Microprocessor complex subunit DGCR8 (DGCR8), Homo sapiens [Q8WYQ5]

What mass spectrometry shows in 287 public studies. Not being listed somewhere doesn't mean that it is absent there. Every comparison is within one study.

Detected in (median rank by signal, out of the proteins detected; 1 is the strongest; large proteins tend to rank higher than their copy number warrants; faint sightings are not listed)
  LP-1 cells — no. 2300 of 8100 (1 study)
  Kasumi-1 cells — no. 1500 of 3000 (1 study)
  renal proximal tubular epithelial cells (Homo sapiens with BK polyomavirus) — no. 2400 of 7500 (1 study)
  fibroblasts (Homo sapiens with Human betaherpesvirus 5) — no. 2300 of 6900 (1 study)
  renal proximal tubular epithelial cells — no. 2400 of 7500 (1 study)
  OPM-2 cells — no. 2600 of 8100 (1 study)
  D283 Med cells — no. 2800 of 9600 (1 study)
  glioma stem cells — no. 2700 of 8500 (2 studies, 2100 to 3400)
  NCI-H929 cells — no. 2900 of 8500 (1 study)
  SK-MEL-28 cells — no. 3300 of 11000 (1 study)
  PANC-1 cells — no. 2900 of 8200 (2 studies, 720 to 5100)
  A549 cells (Homo sapiens with Influenza A virus) — no. 3000 of 8600 (1 study)
  DLD-1 cells — no. 3400 of 9300 (2 studies, 2200 to 4600)
  JJN-3 cells — no. 3300 of 8400 (1 study)
  TIG-3 cells — no. 3000 of 6700 (1 study)
  SU.86.86 cells — no. 3300 of 7900 (1 study)
  OCI-Ly1 cells — no. 3300 of 7900 (1 study)
  KYSE-270 cells — no. 3400 of 8300 (1 study)
  RC-K8 cells — no. 3400 of 7800 (1 study)
  cardiac organoids — no. 3100 of 6600 (1 study)
  LNCaP cells — no. 3600 of 8800 (1 study)
  HaCaT cells (Homo sapiens with Human alphaherpesvirus 1) — no. 2900 of 5800 (1 study)
  Flp-In T-REx 293 cells — no. 3500 of 8300 (1 study)
  urothelial cells (Homo sapiens with BK polyomavirus) — no. 3400 of 7500 (1 study)
  colon cancer cells — no. 3100 of 6100 (1 study)
  MDA-MB-231 cells — no. 3800 of 9300 (3 studies, 3000 to 5700)
  THP-1 macrophages — no. 3300 of 7100 (1 study)
  K562 cells — no. 3300 of 7000 (14 studies, middle half 2800 to 3700)
  urothelial cells — no. 3500 of 7500 (1 study)
  NALM-6 cells — no. 3600 of 8100 (1 study)
  KBM-7 cells — no. 3500 of 7500 (1 study)
  OCI-AML3 cells — no. 2700 of 4500 (2 studies, 1300 to 4200)
  THP-1 macrophages (Homo sapiens with Vaccinia virus) — no. 3500 of 7200 (1 study)
  SUM159PT cells — no. 3500 of 7200 (1 study)
  cancer cell lines — no. 3500 of 6900 (2 studies, 3100 to 3800)
  HEK293T cells — no. 3600 of 7200 (19 studies, middle half 3100 to 4200)
  SK-OV-3 cells — no. 2600 of 3900 (1 study)
  LS180 cells — no. 4400 of 11000 (1 study)
  HLE-B3 cells — no. 2900 of 4600 (1 study)
  1321N1 cells — no. 4400 of 11000 (1 study)
  HEK293 cells — no. 3700 of 7500 (19 studies, middle half 3300 to 4400)
  HaCaT cells — no. 3900 of 8400 (3 studies, 2900 to 4900)
  SNU-C5 cells (Homo sapiens with Escherichia coli) — no. 4100 of 9100 (1 study)
  SNU-C5 cells — no. 3800 of 8000 (1 study)
  LM2 cells — no. 3700 of 7400 (1 study)
  embryonic stem cells — no. 3800 of 8000 (4 studies, 3200 to 4100)
  Hs 578T cells — no. 3200 of 5500 (1 study)
  A375 cells — no. 3900 of 8000 (3 studies, 3600 to 4400)
  22Rv1 cells — no. 3700 of 7300 (1 study)
  iPSC-derived neural cells — no. 4000 of 8300 (1 study)
  T-REx-293 cells — no. 4100 of 8900 (1 study)
  HFFF-TERT fibroblasts (Homo sapiens with human cytomegalovirus) — no. 3700 of 7300 (1 study)
  NCI-H660 cells — no. 4300 of 9500 (1 study)
  iPSC-derived cardiomyocytes — no. 4100 of 8600 (2 studies, 3200 to 4900)
  MV4-11 cells — no. 4000 of 8100 (2 studies, 3700 to 4200)
  neural stem cells — no. 4000 of 8400 (2 studies, 3600 to 4500)
  cancer-associated fibroblasts — no. 3500 of 6400 (1 study)
  T-ALL cells — no. 3900 of 7500 (1 study)
  OVCAR-3 cells — no. 4200 of 8700 (2 studies, 4100 to 4300)
  1BR3-hTERT cells — no. 3900 of 7400 (1 study)
  K029A cells — no. 3700 of 6600 (1 study)
  neural progenitor cells — no. 3900 of 7300 (3 studies, 3400 to 5100)
  Flp-In 293 cells — no. 4000 of 7700 (1 study)
  HT-29 cells — no. 4000 of 7500 (3 studies, 3900 to 4400)
  dermal microvascular endothelial cells — no. 3800 of 6700 (2 studies, 3400 to 4100)
  Jurkat cells — no. 4000 of 7500 (9 studies, middle half 2800 to 4400)
  GSC456 glioblastoma stem cells — no. 3900 of 7000 (1 study)
  MIA PaCa-2 cells — no. 3900 of 7000 (3 studies, 250 to 5300)
  lymphoma cell lines — no. 4500 of 9100 (1 study)
  H460 cells — no. 3800 of 6500 (1 study)
  iPSC-derived cardiac cells — no. 3900 of 6800 (1 study)
  HL-60 cells — no. 3500 of 5600 (2 studies)
  HCT116 cells — no. 4000 of 7200 (13 studies, middle half 3500 to 4300)
  U2OS cells — no. 4100 of 7600 (5 studies, 3000 to 4900)
  MAST109 cells — no. 4400 of 8700 (1 study)
  brain microvascular endothelial cells — no. 3800 of 6300 (2 studies, 3100 to 4500)
  Mast97 cells — no. 4500 of 8700 (1 study)
  induced neurons — no. 4200 of 7800 (2 studies, 2400 to 6100)
  RS4;11 cells — no. 3700 of 5800 (1 study)
  mesenchymal stem cells — no. 4100 of 7200 (2 studies, 2900 to 5200)
  MDA-MB-468 cells — no. 4500 of 8800 (2 studies, 4200 to 4900)
  HEK293T cells (Homo sapiens with Severe acute respiratory syndrome coronavirus 2) — no. 3500 of 5200 (1 study)
  RKO cells — no. 4100 of 7300 (3 studies, 3900 to 4400)
  EBC-1 cells — no. 4100 of 7100 (1 study)
  U937 cells — no. 4000 of 6800 (2 studies, 3600 to 4400)
  iPSC-derived neurons — no. 4000 of 6900 (3 studies, 2900 to 4300)
  MOLT-4 cells — no. 3800 of 6100 (1 study)
  Huh7 cells — no. 4300 of 7900 (6 studies, 3600 to 5000)
  HMC3 cells — no. 4400 of 8100 (2 studies, 3900 to 4900)
  iPSC-derived dopaminergic neurons — no. 4600 of 8800 (1 study)
  A549 cells (Homo sapiens with Human adenovirus C serotype 5) — no. 3700 of 5600 (1 study)
  Ramos cells — no. 3700 of 5500 (2 studies, 2900 to 4400)
  fibroblasts (Homo sapiens with Murine respirovirus) — no. 4200 of 7300 (1 study)
  fibroblasts — no. 4200 of 7300 (3 studies, 3100 to 4400)
  Merkel cell carcinoma xenograft tumor (Homo sapiens with Mus musculus) — no. 5100 of 11000 (1 study)
  induced pluripotent stem cells — no. 4400 of 7800 (10 studies, middle half 4200 to 4700)
  SKM-1 cells — no. 3900 of 6000 (1 study)
  KM12 cells — no. 4100 of 6700 (1 study)
  BT-20 cells — no. 4500 of 8100 (1 study)
  double-positive cells — no. 3800 of 5800 (1 study)
  VL-17A cells — no. 3900 of 6100 (1 study)
  SEM cells — no. 4500 of 8100 (1 study)
  prostate cancer cells — no. 5000 of 9600 (1 study)
  MD55A3 cells — no. 4400 of 7700 (1 study)
  HAP1 cells — no. 4300 of 7200 (7 studies, 3100 to 4900)
  CD8+ CAR-T cells — no. 4100 of 6400 (1 study)
  THP-1 cells — no. 4100 of 6500 (2 studies, 3600 to 4600)
  PLB-985 cells — no. 3900 of 5900 (1 study)
  MM.1S cells — no. 4300 of 7000 (3 studies, 3700 to 4600)
  HepG2 cells — no. 4700 of 8200 (9 studies, middle half 4200 to 4800)
  JeKo-1 cells — no. 3800 of 5500 (1 study)
  Huh7 cells (Homo sapiens with Severe acute respiratory syndrome coronavirus 2) — no. 4500 of 7600 (1 study)
  neurons — no. 3900 of 5800 (1 study)
  stem cell-derived cerebral organoids — no. 3900 of 5600 (1 study)
  CD34+ hematopoietic stem/progenitor cells — no. 4300 of 7000 (1 study)
  293T cells — no. 4600 of 7600 (1 study)
  293T cells (Homo sapiens with Severe acute respiratory syndrome coronavirus 2) — no. 4600 of 7600 (1 study)
  PEO1 cells — no. 4200 of 6300 (1 study)
  embryoid bodies — no. 4500 of 7200 (1 study)
  EOL-1 cells — no. 4100 of 5900 (1 study)
  HT-1080 cells — no. 4900 of 8500 (2 studies, 4500 to 5300)
  NB4 cells — no. 4200 of 6000 (1 study)
  COR-L24 cells — no. 5000 of 8500 (1 study)
  foreskin fibroblasts — no. 5100 of 9000 (1 study)
  KCNR cells — no. 5100 of 8700 (1 study)
  SW620 cells — no. 4400 of 6500 (1 study)
  OV231 cells — no. 4600 of 7200 (1 study)
  SH-SY5Y cells — no. 5300 of 9400 (5 studies, 3300 to 5700)
  medulloblastoma — no. 5000 of 8200 (1 study)
  MEL202 R625G-DEG cells — no. 4900 of 7900 (1 study)
  iPSC-derived neuronal cells — no. 4800 of 7600 (1 study)
  medulloblastoma tumor — no. 5000 of 8300 (1 study)
  SK-N-BE(2) cells — no. 4500 of 6800 (2 studies, 4100 to 5000)
  N/TERT-1 keratinocytes — no. 4600 of 6900 (1 study)
  pancreatic cancer cells — no. 4700 of 7000 (2 studies, 4100 to 5300)
  A549 cells — no. 5000 of 8000 (5 studies, 3700 to 5400)
  ARPE-19 cells — no. 5100 of 8300 (1 study)
  MCF7 cells — no. 5000 of 8000 (7 studies, 3800 to 6000)
  OVCAR-8 cells — no. 4600 of 6600 (1 study)
  OV81.2 cells — no. 4800 of 7200 (1 study)
  mammary xenograft tumor (Homo sapiens with Mus musculus) — no. 5100 of 8100 (1 study)
  trophectoderm-like cells — no. 5300 of 8600 (1 study)
  VCaP cells — no. 4800 of 7100 (1 study)
  Calu-3 cells (Homo sapiens with Severe acute respiratory syndrome coronavirus 2) — no. 5000 of 7400 (1 study)
  CD4+ T cells — no. 5100 of 7700 (2 studies, 5000 to 5200)
  hESC-derived organoids — no. 4900 of 7200 (1 study)
  endothelial colony forming cells — no. 5300 of 8300 (1 study)
  kidney tubular epithelial cells — no. 5800 of 9200 (1 study)
  head and neck squamous cell carcinoma tumor — no. 5800 of 9200 (1 study)
  NCI-H1975 cells — no. 5500 of 7900 (1 study)
  HEK293 Flp-In cells — no. 5600 of 8400 (1 study)
  SK-MEL-147 cells — no. 5500 of 8000 (1 study)
  colorectal tumor — no. 6200 of 10000 (1 study)
  SK-MEL-2 cells — no. 5600 of 8000 (1 study)
  ovarian tumor — no. 5900 of 8900 (1 study)
  LPS141 cells — no. 5700 of 8200 (1 study)
  SW480 cells — no. 5900 of 8500 (1 study)
  cultured cancer cells — no. 5800 of 8300 (1 study)
  iPSC-derived macrophages — no. 6100 of 9100 (1 study)
  PC-3 cells — no. 6200 of 9000 (1 study)
  IMR-90 cells — no. 6100 of 8800 (1 study)

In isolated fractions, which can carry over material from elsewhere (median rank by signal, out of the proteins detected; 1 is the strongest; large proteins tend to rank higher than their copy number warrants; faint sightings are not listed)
  U2OS cells, nucleus — no. 850 of 3100 (1 study)
  HEK293 cells, chromatin — no. 1300 of 4500 (1 study)

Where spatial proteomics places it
  nucleus — U2OS cells, NCI-H1568 cells, NCI-H1975 cells, NCI-H2009 cells, NCI-H727 cells, Flp-In 293 cells, iNeurons
  high-density nucleosol, including ribosome — HCC827 cells, MCF7 cells, NCI-H322 cells, U251 cells

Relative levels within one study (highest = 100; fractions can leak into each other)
  HCC2157 cells 100, HCC1599 cells 89, MDA-MB-453 cells 89, BT-549 cells 68, down to MDA-MB-231 cells 54
  SU.86.86 cells 100, KYSE-270 cells 89, COR-L24 cells 40, TT cells 21
  HEK293T cells 100, Jurkat cells 82, CAL-33 cells 49, SK-N-AS cells 38
  K562 cells 100, MOLM-16 cells 47, NOMO-1 cells 40

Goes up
  EBV infection (4 days) vs uninfected [primary B cells isolated from human peripheral blood and cultured]: 1.6x (n=3)
  EBV infection (7 days) vs uninfected [primary B cells isolated from human peripheral blood and cultured]: 1.4x (n=3)
  EBV infection (14 days) vs uninfected [primary B cells isolated from human peripheral blood and cultured]: 1.5x (n=3)
  triple-negative breast tumor vs matched adjacent non-tumor tissue [surgically resected breast tissue from patients with triple-negative breast cancer]: 1.9x (n=9)
  chronic heat stress 39 °C for 1 day vs 37 °C, wild type [human HEK293T cells]: 1.9x (n=3)
  cPDS vs untreated [human HEK293T cells]: 2.2x (n=5)
  elesclomol with CuCl2 vs vehicle (DMSO) [human HT-1080 fibrosarcoma cells]: 1.3x (n=3)
  15 h (M/early G1) vs 0 h after release from palbociclib arrest [human hTERT-RPE-1 cells synchronised with palbociclib]: 1.3x (n=2)
  iPSC 201B7 vs parental dermal fibroblasts [human induced pluripotent stem cells 201B7 vs human dermal fibroblasts HDF1388 in culture]: 2.7x (n=3)
  H1N1 (MOI 5, 48 h) vs mock infection [human iPSC-derived (KOLF2.1J) neurons differentiated for 21 days]: 1.7x (n=3)
  large cell neuroendocrine carcinoma vs adenocarcinoma [early-stage non-small cell lung cancer tumours]: 1.3x (n=10)
  co-culture with neural progenitor cells vs spheroids alone [human MCF-7 breast cancer cells FACS-sorted from 3D spheroids]: 1.5x (n=4)
  TR-57 (150 nM, 48 h) vs DMSO vehicle [human MDA-MB-231 triple-negative breast cancer cells]: 1.8x (n=11)
  5 uM brequinar (24 h) vs DMSO [human PaTu-8902 pancreatic cancer cells]: 1.4x (n=3)
  5 uM brequinar (24 h) vs DMSO [human PaTu-8988T pancreatic cancer cells]: 1.7x (n=3)
  heterozygous USP7 knockout vs wild type, differentiated [human SH-SY5Y neuroblastoma cells]: 2.2x (n=3)
  2-bromopalmitate vs DMSO vehicle [PMA-differentiated human THP-1 macrophages stimulated with LPS and IFNγ for 3 h]: 2.1x (n=3)
  TBXT-inhibiting DARPin D4 vs control DARPin E3_5, both with non-targeting sgRNA [human UM-Chor1 chordoma cells expressing Cas9]: 1.5x (n=3)

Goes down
  6 Gy irradiation (48 h) vs untreated, in PBRM1 knockout cells [human 1BR3-hTERT immortalized fibroblasts]: 1.5x (n=2)
  cortical organoids (IDMA medium) vs undifferentiated iPSCs [10-week cortical organoids differentiated from human induced pluripotent stem cells vs human induced pluripotent stem cells (UCLiOO017-A-1 line)]: quantified only in iPSC (n=3)
  5 µM FRB44 vs untreated [patient-derived GNS166 glioma stem cells cultured as adherent neural stem cell cultures]: 1.9x (n=4)
  5 µM FRB56 vs untreated [patient-derived GNS166 glioma stem cells cultured as adherent neural stem cell cultures]: 1.8x (n=4)
  auxin-induced UPF1 depletion (24 h) vs DMSO [human HCT116 cells with auxin-inducible degron-tagged UPF1]: 1.5x (n=4)
  14 days on 3D PDMS scaffolds vs day 0 [CD34-positive hematopoietic stem cells from mobilized peripheral blood of healthy donors, expanded in vitro]: 2x (n=4)
  Torin2 (24 h) vs DMSO [human HMC3 microglial cells]: 1.5x (n=3)
  PHD2 and GSTP1 double knockout vs control [human HT29 colorectal cancer cells]: 1.6x (n=3)
  Inflachromene (5 days) vs untreated [proliferative early-passage human IMR90 lung fibroblasts]: 1.5x (n=3)
  DMAG-17 (3 days) vs untreated [proliferative early-passage human IMR90 lung fibroblasts]: 1.9x (n=3)
  induced hepatocytes vs iPSCs, both control [induced hepatocytes differentiated from human iPSCs in culture vs human induced pluripotent stem cells]: 1.8x (n=5)
  Ngn2-induced neurons (18 days) vs hiPSCs [human hiPSC-derived Ngn2-induced neurons vs human hiPSCs]: 2.5x (n=2)
  day 7 of neuronal induction vs undifferentiated iPSCs [human iPSC-derived cells carrying doxycycline-inducible NGN2, cultured feeder-free]: 1.7x (n=3)
  day 60 vs day 5 of maturation, cTnC D65A mutant [human iPSC-derived cardiomyocytes]: 2.4x (n=3)
  day 17 of differentiation vs day 0 [human induced pluripotent stem cells differentiated into keratinocytes in culture]: 1.7x (n=5)
  day 10 of neuronal differentiation vs undifferentiated iPSCs [human KOLF2.1J iPSCs differentiated into neurons in culture]: 1.9x (n=5)
  day 14 of neuronal differentiation vs undifferentiated iPSCs [human KOLF2.1J iPSCs differentiated into neurons in culture]: 2.6x (n=5)
  day 21 of neuronal differentiation vs undifferentiated iPSCs [human KOLF2.1J iPSCs differentiated into neurons in culture]: 2.5x (n=5)
  day 28 of neuronal differentiation vs undifferentiated iPSCs [human KOLF2.1J iPSCs differentiated into neurons in culture]: 5.3x (n=5)
  long-term estrogen deprivation vs parental regular medium [human MCF7 breast cancer cells]: 1.7x (n=3)
  CD44 siRNA knockdown vs control [human MDA-MB-231 breast cancer cells]: 1.4x (n=3)
  palbociclib (7 days) vs DMSO, in serum-containing medium [human MDA-MB-231 breast cancer cells]: 1.5x (n=2)
  IFN-γ (48 h) vs no IFN-γ, both with negative control siRNA [human NCI-H1944 lung adenocarcinoma cells]: 1.4x (n=3)
  day 59 duct-like organoids vs day 13 pancreatic progenitors [pancreatic cells differentiated in vitro from human embryonic stem cell line HUES8]: 1.3x (n=3)
  day 3 vs day 0 of neuronal induction, 2D culture [human ReNcell neural stem cells differentiated into neurons]: 1.5x (n=2)
  day 8 vs day 0 of neuronal induction, 2D culture [human ReNcell neural stem cells differentiated into neurons]: 1.8x (n=2)
  day 18 vs day 0 of neuronal induction, 2D culture [human ReNcell neural stem cells differentiated into neurons]: 1.8x (n=2)
  day 18 vs day 0 of neuronal induction, 3D culture [human ReNcell neural stem cells differentiated into neurons]: 1.3x (n=2)
  10 µM TBBPA vs DMSO (8 days) [in vitro differentiated human SGBS adipocytes]: 1.7x (n=4)
  differentiation for 10 days vs undifferentiated, wild type [human SH-SY5Y neuroblastoma cells]: 1.8x (n=3)
  500 nM decitabine vs untreated [human SKOV3-IP1 ovarian cancer cells]: 1.8x (n=3)
  temozolomide for 6 days vs untreated [human U251 glioblastoma cells under continuous temozolomide treatment]: 1.7x (n=5)
  Nutlin-3a (24 h) vs DMSO, in RFX7 knock-out cells [human U2OS osteosarcoma cells]: 1.6x (n=10)

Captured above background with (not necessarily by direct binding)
  BirA*-ARGLU1 pull-down vs BirA* alone, both vehicle-treated [BioID streptavidin pull-downs of BirA*-ARGLU1 from human Flp-In T-REx 293 cells vs streptavidin pull-downs of BirA* control from human Flp-In T-REx 293 cells]: 24x (n=2)
  BirA*-ALKBH5 pull-down vs BirA* alone [streptavidin BioID pull-downs from human HEK293 T-REx Flp-In cells]: 2.4x (n=3)
  BirA-ADAR1 p110 vs BirA-GFP, both interferon alpha 2a treated [BioID proximity-labeling pull-downs from human Flp-In T-REx 293 cells]: quantified only in p110 IFN (n=3)
  BirA-ADAR1 p110 vs BirA-GFP, both poly(I:C) treated [BioID proximity-labeling pull-downs from human Flp-In T-REx 293 cells]: quantified only in p110 poly(I:C) (n=3)
  BirA-ADAR1 p110 EAA mutant vs BirA-GFP, untreated [BioID proximity-labeling pull-downs from human Flp-In T-REx 293 cells]: quantified only in p110 EAA untreated (n=3)
  BirA-ADAR1 p110 EAA mutant vs BirA-GFP, both interferon alpha 2a treated [BioID proximity-labeling pull-downs from human Flp-In T-REx 293 cells]: quantified only in p110 EAA IFN (n=3)
  BirA-ADAR1 p110 EAA mutant vs BirA-GFP, both poly(I:C) treated [BioID proximity-labeling pull-downs from human Flp-In T-REx 293 cells]: quantified only in p110 EAA poly(I:C) (n=3)
  anti-IGF2BP3 pull-down vs control IgG, DMSO vehicle [anti-IGF2BP3 or control IgG immunoprecipitates from human HCT116 cells]: quantified only in IGF2BP3 DMSO (n=3)
  anti-IGF2BP3 pull-down vs control IgG, tunicamycin [anti-IGF2BP3 or control IgG immunoprecipitates from human HCT116 cells]: quantified only in IGF2BP3 tunicamycin (n=3)
  anti-IGF2BP3 pull-down with RNase wash vs control IgG, DMSO vehicle [anti-IGF2BP3 or control IgG immunoprecipitates from human HCT116 cells]: quantified only in IGF2BP3 DMSO RNase (n=3)
  BirA*Flag-tLT330 pull-down vs BirA*Flag alone [streptavidin pull-downs from human HEK293 cells]: 4.9x (n=3)
  tLT330-BirA*Flag pull-down vs BirA*Flag alone [streptavidin pull-downs from human HEK293 cells]: 3.9x (n=3)
  AMP-Rlig1 pull-down vs bead control, unstressed cells [pull-downs with recombinant AMP-Rlig1 from lysates of human HEK293 Rlig1-knockout cells vs pull-downs with beads alone from lysates of human HEK293 Rlig1-knockout cells]: 9.6x (n=3)
  K57A-Rlig1 pull-down vs bead control, unstressed cells [pull-downs with recombinant K57A-Rlig1 from lysates of human HEK293 Rlig1-knockout cells vs pull-downs with beads alone from lysates of human HEK293 Rlig1-knockout cells]: 6.7x (n=3)
  anti-CCT3 IP vs mock IgG IP, nuclear fraction [pull-downs from the nuclear fraction of DSP-crosslinked human HEK293-F cells]: quantified only in nucleus CCT3 (n=4)
  BirA*-CoREST1 pull-down vs BirA*-NLS [streptavidin pull-downs from human HEK293T cells transiently expressing BirA* fusion proteins]: 2.5x (n=3)
  organic solvent extraction of cross-linked nucleic acid-protein complexes vs total cell lysate [human 293T cells]: 4.2x (n=3)
  CEP70 CC1-2 fragment pull-down vs RAF1 control pull-down [anti-FLAG pull-downs from human HEK293T cells transfected with N-terminal Strep-Flag-tagged constructs]: quantified only in CEP70 CC1-2 (n=6)
  RPL28-9xFLAG pull-down vs parental HEK293T pull-down [anti-FLAG pull-downs from human HEK293T cells]: 2.2x (n=4)
  anti-DCAF1 pull-down vs IgG pull-down, VPR08 (150)-treated cells [immunoprecipitates from human JJN3 myeloma cells]: quantified only in DCAF1 VPR08 150 (n=3)
  NS5 BioID vs negative control [BioID proximity-labelled proteins from human T-REx HEK293 cells]: 8.3x (n=4)
  anti-SUMO2/3 IP vs control IgG IP, in wild-type cells [immunoprecipitates from human U2OS cells]: quantified only in WT SUMO2/3 IP (n=3)

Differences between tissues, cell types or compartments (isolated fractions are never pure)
  nucleus vs cytosol, resting cells [Homo sapiens CD4+ T cells]: 2.9x higher (n=3)
  foreskin fibroblasts vs H9 embryonic stem cells [Homo sapiens]: 1.5x lower (n=3)
  nuclear fraction vs cytoplasmic fraction [Homo sapiens HEK293F cells]: 16x higher (n=4)

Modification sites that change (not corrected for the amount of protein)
  S109 phosphorylation (Q8WYQ5): 30 min anti-IgM stimulation vs unstimulated, both with DMSO solvent [human BL-2 Burkitt lymphoma cells]: 1.5x lower (n=2)
  S109 phosphorylation (Q8WYQ5): vvDD-IL2 vaccinia virus infection vs mock [human PANC-1 pancreatic carcinoma cells]: 1.6x lower (n=4)
  S153 phosphorylation (Q8WYQ5): 30 min anti-IgM stimulation vs unstimulated, both with DMSO solvent [human BL-2 Burkitt lymphoma cells]: 1.8x higher (n=2)
  S275 phosphorylation (Q8WYQ5): LB-100 (4 µM, 12 h) vs untreated [human SW-480 colorectal adenocarcinoma cells]: 1.6x lower (n=4)
  S373 phosphorylation (Q8WYQ5): CT45 siRNA vs control siRNA, untreated [human 59M ovarian cancer cells]: 1.6x higher (n=4)
  S373 phosphorylation (Q8WYQ5): 500 nM HSND80 (4 h) vs DMSO [human MDA-MB-231 breast cancer cells]: 4.4x higher (n=4)
  S373 phosphorylation (Q8WYQ5): cisplatin for 24 h vs untreated, V5-CT45 cells [human OVCAR5 ovarian cancer cells]: 2.5x higher (n=4)
  S373 phosphorylation (Q8WYQ5): DYRK1B-SFB overexpression (doxycycline, 36 h) vs DYRK1B control line [human RPE1 epithelial cells]: 1.5x lower (n=2)
  S373 phosphorylation (Q8WYQ5): additional 10% serum (10 min) vs untreated [human SU-DHL-4 cells]: 1.9x higher (n=4)
  S373 phosphorylation (Q8WYQ5): hypoxia and glucose deprivation vs normoxia and glucose-replete [human T24 bladder cancer cells]: 3.6x higher (n=3)
  S377 phosphorylation (Q8WYQ5): SARS-CoV-2 infection (24 h) vs mock [human A549-ACE2 cells]: 1.8x higher (n=3)
  S377 phosphorylation (Q8WYQ5): MRTX1257 (24 h) vs DMSO [human NCI-H358 lung cancer cells]: 1.5x lower (n=4)
  S377 phosphorylation (Q8WYQ5): USP7 inhibitor (4 h) vs untreated [human retinal pigment epithelial cells]: 1.5x lower (n=2)
  S377 phosphorylation (Q8WYQ5): DYRK1B-SFB overexpression (doxycycline, 36 h) vs DYRK1B control line [human RPE1 epithelial cells]: 1.9x lower (n=2)
  S377 phosphorylation (Q8WYQ5): 8 days vs 0 min of differentiation [human pluripotent stem cells differentiating into cerebral organoids]: 1.5x lower (n=4)
  S95 phosphorylation (Q8WYQ5): 30 min anti-IgM stimulation vs unstimulated, both with DMSO solvent [human BL-2 Burkitt lymphoma cells]: 1.6x lower (n=2)
  S95 phosphorylation (Q8WYQ5): 10% serum (10 min) vs untreated [human cardiac myocytes (HCM) in culture]: 1.8x lower (n=4)
  S95 phosphorylation (Q8WYQ5): MRTX1257 (24 h) vs DMSO [human NCI-H358 lung cancer cells]: 1.4x lower (n=4)
  S95 phosphorylation (Q8WYQ5): Salmonella infection (30 min) vs uninfected [human HCT116 cells]: 1.6x lower (n=3)
  T371 phosphorylation (Q8WYQ5): 10% serum (10 min) vs untreated [human MIA PaCa-2 cells]: 7.1x lower (n=4)
  T371 phosphorylation (Q8WYQ5): cisplatin for 24 h vs untreated, V5-CT45 cells [human OVCAR5 ovarian cancer cells]: 3.2x higher (n=4)
  T371 phosphorylation (Q8WYQ5): additional 10% serum (10 min) vs untreated [human SU-DHL-4 cells]: 4.8x higher (n=4)